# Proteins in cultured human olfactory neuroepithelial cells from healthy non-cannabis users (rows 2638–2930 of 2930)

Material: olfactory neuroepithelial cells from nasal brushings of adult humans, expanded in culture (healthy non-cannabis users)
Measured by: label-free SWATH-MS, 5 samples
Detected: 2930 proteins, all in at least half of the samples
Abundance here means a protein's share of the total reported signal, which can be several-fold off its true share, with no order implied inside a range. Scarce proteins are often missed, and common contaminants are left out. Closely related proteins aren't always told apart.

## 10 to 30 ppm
A0A087WYV8 (Fibrillin-2); AASDHPPT (L-aminoadipate-semialdehyde dehydrogenase-phosphopantetheinyl transferase); ABCB7 (Iron-sulfur clusters transporter ABCB7, mitochondrial); ABCC1 (Multidrug resistance-associated protein 1); ABR (Active breakpoint cluster region-related protein); ACOX3 (Peroxisomal acyl-coenzyme A oxidase 3); ADAM10 (Disintegrin and metalloproteinase domain-containing protein 10); ADAM9 (Disintegrin and metalloproteinase domain-containing protein 9); ADGRL2 (Adhesion G protein-coupled receptor L2); ADPGK (ADP-dependent glucokinase); AGRN (Agrin); ANAPC1 (Anaphase-promoting complex subunit 1); ANKLE2 (Ankyrin repeat and LEM domain-containing protein 2); ANKRD17 (Ankyrin repeat domain-containing protein 17); ANTXR2 (Anthrax toxin receptor 2); APOOL (MICOS complex subunit); ARFIP2 (Arfaptin-2); ARHGEF10 (Rho guanine nucleotide exchange factor 10); ARL6IP4 (ADP-ribosylation factor-like protein 6-interacting protein 4); ARMC8 (Armadillo repeat-containing protein 8); ASCC2 (Activating signal cointegrator 1 complex subunit 2); ATG9A (Autophagy-related protein 9A); ATRX (Transcriptional regulator ATRX); BAZ1B (Tyrosine-protein kinase BAZ1B); BCKDHA (2-oxoisovalerate dehydrogenase subunit alpha, mitochondrial); BCS1L (Mitochondrial chaperone BCS1); CD248 (Endosialin); CDH11 (Cadherin-11).
CDK6 (Cyclin-dependent kinase 6); CENPV (Centromere protein V); CERCAM (Inactive glycosyltransferase 25 family member 3); CHMP7 (Charged multivesicular body protein 7); CLASP2 (CLIP-associating protein 2); CLIP2 (CAP-Gly domain-containing linker protein 2); CLPP (ATP-dependent Clp protease proteolytic subunit, mitochondrial); CNBP (CCHC-type zinc finger nucleic acid binding protein); COG6 (Conserved oligomeric Golgi complex subunit 6); COG7 (Conserved oligomeric Golgi complex subunit 7); COG8 (Conserved oligomeric Golgi complex subunit 8); COL15A1 (Collagen alpha-1(XV) chain); COMMD5 (COMM domain-containing protein 5); COPS7B (COP9 signalosome complex subunit 7b); CRADD (Death domain-containing protein CRADD); CTSC (Dipeptidyl peptidase 1); CWC27 (Spliceosome-associated protein CWC27 homolog); CYP20A1 (Cytochrome P450 20A1); DAG1 (Dystroglycan 1); DCK (Deoxycytidine kinase); DDX24 (ATP-dependent RNA helicase DDX24); DDX51 (ATP-dependent RNA helicase DDX51); DHRS1 (Dehydrogenase/reductase SDR family member 1); DHRS7B (Dehydrogenase/reductase SDR family member 7B); DHX38 (Pre-mRNA-splicing factor ATP-dependent RNA helicase PRP16); DNAJC17 (DnaJ homolog subfamily C member 17); DNAJC5 (DnaJ homolog subfamily C member 5); DNTT (DNA nucleotidylexotransferase).
EFR3A (Protein EFR3 homolog A); EHBP1L1 (EH domain-binding protein 1-like protein 1); EIF2B5 (Translation initiation factor eIF2B subunit epsilon); ELOA (Elongin-A); EMC3 (ER membrane protein complex subunit 3); ENDOG (Endonuclease G, mitochondrial); ERMP1 (Endoplasmic reticulum metallopeptidase 1); EXOC8 (Exocyst complex component 8); EXOSC3 (Exosome complex component RRP40); EXOSC7 (Exosome complex component RRP42); FLAD1 (FAD synthase); GATAD2B (Transcriptional repressor p66-beta); GCLC (Glutamate--cysteine ligase catalytic subunit); GIT2 (ARF GTPase-activating protein GIT2); GLMP (Glycosylated lysosomal membrane protein); GNPAT (Dihydroxyacetone phosphate acyltransferase); GPN1 (GPN-loop GTPase 1); GRN (Progranulin); GTF3C3 (General transcription factor 3C polypeptide 3); HACD4 (Very-long-chain (3R)-3-hydroxyacyl-CoA dehydratase 4); HAGH (Hydroxyacylglutathione hydrolase, mitochondrial); HEMK2 (Methyltransferase HEMK2); HEXIM1 (Protein HEXIM1); HLA-C (HLA class I histocompatibility antigen, C alpha chain); HOMER3 (Homer protein homolog 3); HSD17B11 (Estradiol 17-beta-dehydrogenase 11); HSPA12A (Heat shock 70 kDa protein 12A); INA (Alpha-internexin).
ITPRID2 (Sperm-specific antigen 2); KDELR2 (ER lumen protein-retaining receptor 2); KDM1A (Lysine-specific histone demethylase 1A); KDM3B (Lysine-specific demethylase 3B); KIAA2013 (Uncharacterized protein KIAA2013); KIF13A (Kinesin-like protein KIF13A); KIF1B (Kinesin-like protein KIF1B); KIF2A (Kinesin-like protein KIF2A); KRI1 (Protein KRI1 homolog); LANCL2 (LanC-like protein 2); LARP4 (La-related protein 4); LGMN (Legumain); LOC102724159 (Uncharacterized protein); LSM5 (U6 snRNA-associated Sm-like protein LSm5); LTBP2 (Latent-transforming growth factor beta-binding protein 2); MARCKSL1 (MARCKS-related protein); MEST (Mesoderm-specific transcript homolog protein); METTL13 (eEF1A lysine and N-terminal methyltransferase); MFAP1 (Microfibrillar-associated protein 1); MIA2 (Endoplasmic reticulum export factor CTAGE5); MKI67 (Proliferation marker protein Ki-67); MON2 (Protein MON2 homolog); MORC3 (MORC family CW-type zinc finger protein 3); MPP6 (Membrane protein, palmitoylated 6 (MAGUK p55 subfamily member 6), isoform CRA_a); MRPL34 (39S ribosomal protein L34, mitochondrial); MRPL44 (Large ribosomal subunit protein mL44); MRPL47 (Large ribosomal subunit protein uL29m); MRPS34 (28S ribosomal protein S34, mitochondrial).
MT-ND4 (NADH-ubiquinone oxidoreductase chain 4); MTOR (Serine/threonine-protein kinase mTOR); MTR (Methionine synthase); MYO9B (Unconventional myosin-IXb); NAA20 (N-alpha-acetyltransferase 20); NAPRT (Nicotinate phosphoribosyltransferase); NBN (Nibrin); NCAPD3 (Condensin-2 complex subunit D3); NDUFA12 (NADH dehydrogenase [ubiquinone] 1 alpha subcomplex subunit 12); NDUFS5 (NADH dehydrogenase [ubiquinone] iron-sulfur protein 5); NDUFS6 (NADH dehydrogenase [ubiquinone] iron-sulfur protein 6, mitochondrial); NELFB (Negative elongation factor B); NME3 (Nucleoside diphosphate kinase 3); NPEPL1 (Probable aminopeptidase NPEPL1); ODR4 (Protein odr-4 homolog); OGFOD1 (Prolyl 3-hydroxylase OGFOD1); OSBPL8 (Oxysterol-binding protein-related protein 8); OTUD4 (OTU domain-containing protein 4); PACS1 (Phosphofurin acidic cluster sorting protein 1); PARP14 (Protein mono-ADP-ribosyltransferase PARP14); PCBD1 (Pterin-4-alpha-carbinolamine dehydratase); PDCD4 (Programmed cell death protein 4); PDLIM3 (PDZ and LIM domain protein 3); PDP1 ([Pyruvate dehydrogenase [acetyl-transferring]]-phosphatase 1, mitochondrial); PDS5A (Sister chromatid cohesion protein PDS5 homolog A); PDS5B (Sister chromatid cohesion protein PDS5 homolog B); PEAK1 (Inactive tyrosine-protein kinase PEAK1); PELO (Protein pelota homolog).
PEX19 (Peroxisomal biogenesis factor 19); PHF5A (PHD finger-like domain-containing protein 5A); PHIP (PH-interacting protein); PHKB (Phosphorylase b kinase regulatory subunit beta); PHLDB2 (Pleckstrin homology-like domain family B member 2); PIEZO1 (Piezo-type mechanosensitive ion channel component 1); PIGT (GPI transamidase component PIG-T); PLCD3 (1-phosphatidylinositol 4,5-bisphosphate phosphodiesterase delta-3); POFUT2 (GDP-fucose protein O-fucosyltransferase 2); POGZ (Pogo transposable element with ZNF domain); PRCC (Proline-rich protein PRCC); PRKCD (Protein kinase C delta type); PRPF3 (U4/U6 small nuclear ribonucleoprotein Prp3); PRPSAP2 (Phosphoribosyl pyrophosphate synthase-associated protein 2); PRSS23 (Serine protease 23); PSMG1 (Proteasome assembly chaperone 1); PTGFRN (Prostaglandin F2 receptor negative regulator); PUDP (Pseudouridine-5'-phosphatase); RANBP6 (Ran-binding protein 6); RAP2B (Ras-related protein Rap-2b); RBBP5 (Retinoblastoma-binding protein 5); RBM12B (RNA-binding protein 12B); RBM15 (Putative RNA-binding protein 15); RBM33 (RNA-binding protein 33); RDH13 (Retinol dehydrogenase 13); RECK (Reversion-inducing cysteine-rich protein with Kazal motifs); RFC3 (Replication factor C subunit 3); RILPL1 (RILP-like protein 1).
RINT1 (RAD50-interacting protein 1); RPP25 (Ribonuclease P protein subunit p25); RRM2B (Ribonucleoside-diphosphate reductase subunit M2 B); SEC24B (Protein transport protein Sec24B); SELENBP1 (Methanethiol oxidase); SEPTIN10 (Septin 10, isoform CRA_c); SGPL1 (Sphingosine-1-phosphate lyase 1); SH3BP4 (SH3 domain-binding protein 4); SHMT1 (Serine hydroxymethyltransferase, cytosolic); SIPA1L1 (Signal-induced proliferation-associated 1-like protein 1); SLC16A7 (Monocarboxylate transporter 2); SLC25A22 (Mitochondrial glutamate carrier 1); SLC25A32 (Solute carrier family 25 member 32); SLC9A7 (Sodium/hydrogen exchanger); SNRPD3 (Small nuclear ribonucleoprotein Sm D3); SNX4 (Sorting nexin-4); SORBS2 (Sorbin and SH3 domain-containing protein 2); STARD13 (StAR-related lipid transfer protein 13); STBD1 (Starch-binding domain-containing protein 1); STK11IP (Serine/threonine-protein kinase 11-interacting protein); STK39 (STE20/SPS1-related proline-alanine-rich protein kinase); STX16-NPEPL1 (STX16-NPEPL1 readthrough (NMD candidate)); SULT1A1 (Sulfotransferase 1A1); SUN1 (SUN domain-containing protein 1); SVIL (Supervillin); TAPBP (Tapasin); TCP11L1 (T-complex protein 11-like protein 1); TELO2 (Telomere length regulation protein TEL2 homolog).
TERF2IP (Telomeric repeat-binding factor 2-interacting protein 1); TFB2M (Dimethyladenosine transferase 2, mitochondrial); TGFB2 (Transforming growth factor beta-2 proprotein); TIA1 (Nucleolysin TIA-1 isoform p40); TINAGL1 (Tubulointerstitial nephritis antigen-like 1, isoform CRA_a); TKFC (Triokinase/FMN cyclase); TMEM106B (Transmembrane protein 106B); TMEM126A (Transmembrane protein 126A); TRIM3 (Tripartite motif-containing protein 3); TRIM56 (E3 ubiquitin-protein ligase TRIM56); TRIP11 (Thyroid receptor-interacting protein 11); TTC38 (Tetratricopeptide repeat protein 38); TTC39C (Tetratricopeptide repeat protein 39C); TXNRD2 (Thioredoxin reductase 2, mitochondrial); UBA7 (Ubiquitin-like modifier-activating enzyme 7); UBR5 (E3 ubiquitin-protein ligase UBR5); USE1 (Vesicle transport protein USE1); UTP14A (U3 small nucleolar RNA-associated protein 14 homolog A); UTP18 (U3 small nucleolar RNA-associated protein 18 homolog); VAV1 (Proto-oncogene vav); VPS13C (Intermembrane lipid transfer protein VPS13C); VPS33A (Vacuolar protein sorting-associated protein 33A); VPS37B (Vacuolar protein sorting-associated protein 37B); VPS45 (Vacuolar protein sorting-associated protein 45); VPS51 (Vacuolar protein sorting-associated protein 51 homolog); VPS52 (Vacuolar protein sorting-associated protein 52 homolog); WDR75 (WD repeat-containing protein 75); XAB2 (Pre-mRNA-splicing factor SYF1).
XRCC1 (DNA repair protein XRCC1); XRN2 (5'-3' exoribonuclease 2); YARS2 (Tyrosine--tRNA ligase, mitochondrial); ZBED1 (E3 SUMO-protein ligase ZBED1); ZC3H11A (Zinc finger CCCH domain-containing protein 11A); ZC3H18 (Zinc finger CCCH domain-containing protein 18); ZC3HC1 (Nuclear-interacting partner of ALK); ZFAND6 (AN1-type zinc finger protein 6); ZNF185 (Zinc finger protein 185); ZNF638 (Zinc finger protein 638); ZRANB2 (Zinc finger Ran-binding domain-containing protein 2).

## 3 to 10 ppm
ABCD1 (ATP-binding cassette sub-family D member 1); AGA (N(4)-(beta-N-acetylglucosaminyl)-L-asparaginase); AGAP3 (Arf-GAP with GTPase, ANK repeat and PH domain-containing protein 3); ANKH (Mineralization regulator ANKH); ARFGEF1 (Brefeldin A-inhibited guanine nucleotide-exchange protein 1); BORCS6 (BLOC-1-related complex subunit 6); CALHM2 (Calcium homeostasis modulator protein 2); CCDC80 (Coiled-coil domain-containing protein 80); CD99 (CD99 antigen); CDK13 (Cyclin-dependent kinase 13); CNOT11 (CCR4-NOT transcription complex subunit 11); COBLL1 (Cordon-bleu protein-like 1); COL16A1 (Collagen alpha-1(XVI) chain); COQ9 (Ubiquinone biosynthesis protein COQ9, mitochondrial); CORO1A (Coronin-1A); CUL1 (Cullin-1); CYP1B1 (Cytochrome P450 1B1); FBLN5 (Fibulin 5, isoform CRA_a); FHL1 (Four and a half LIM domains protein 1); FOCAD (Focadhesin); GXYLT1 (Glucoside xylosyltransferase 1); HEATR6 (HEAT repeat-containing protein 6); INTS1 (Integrator complex subunit 1); ITPR2 (Inositol 1,4,5-trisphosphate-gated calcium channel ITPR2); LPXN (Leupaxin).
MAGED1 (Melanoma-associated antigen D1); MTRR (Methionine synthase reductase); NCAPD2 (Condensin complex subunit 1); NEGR1 (Neuronal growth regulator 1); PAPPA (Pappalysin-1); PGP (Glycerol-3-phosphate phosphatase); PIK3R4 (Phosphoinositide 3-kinase regulatory subunit 4); PLRG1 (Pleiotropic regulator 1); PPOX (Protoporphyrinogen oxidase); PTPMT1 (Phosphatidylglycerophosphatase and protein-tyrosine phosphatase 1); RBM26 (RNA-binding protein 26); RGS10 (Regulator of G-protein signaling 10); RNF170 (E3 ubiquitin-protein ligase RNF170); RNF40 (E3 ubiquitin-protein ligase BRE1B); RPRD2 (Regulation of nuclear pre-mRNA domain-containing protein 2); RTN1 (Reticulon-1); SCYL2 (SCY1-like protein 2); SLC25A6 (ADP/ATP translocase 3); SLC35F6 (Solute carrier family 35 member F6); SPECC1 (Cytospin-B); TACC1 (Transforming acidic coiled-coil-containing protein 1); TXNIP (Thioredoxin-interacting protein); UBE4B (Ubiquitin conjugation factor E4 B); USP19 (Ubiquitin carboxyl-terminal hydrolase 19); USP34 (Ubiquitin carboxyl-terminal hydrolase 34).
VTI1A (Vesicle transport through interaction with t-SNAREs homolog 1A); WDHD1 (WD repeat and HMG-box DNA-binding protein 1); XPO5 (Exportin-5); ZFC3H1 (Zinc finger C3H1 domain-containing protein); ZMYND8 (Protein kinase C-binding protein 1).

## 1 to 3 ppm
DNAJC21 (DnaJ homolog subfamily C member 21); HMGN1 (Non-histone chromosomal protein HMG-14); HMGN3 (High mobility group nucleosome-binding domain-containing protein 3).